Danio rerio psmc1b (26S proteasome regulatory subunit 4)

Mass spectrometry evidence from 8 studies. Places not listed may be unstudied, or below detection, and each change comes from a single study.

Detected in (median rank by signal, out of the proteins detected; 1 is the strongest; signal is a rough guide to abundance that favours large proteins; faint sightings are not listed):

• PAC2 cells; no. 610 of 6400 (1 study)
• liver; no. 760 of 5200 (1 study)
• embryo; no. 680 of 1500 (1 study)
• heart; no. 710 of 1200 (1 study)
• endothelial cells; no. 1100 of 2000 (1 study)
• larval trunk; no. 3000 of 5700 (1 study)
• sperm; no. 3000 of 4700 (1 study)
• ventricle; no. 3300 of 5000 (1 study)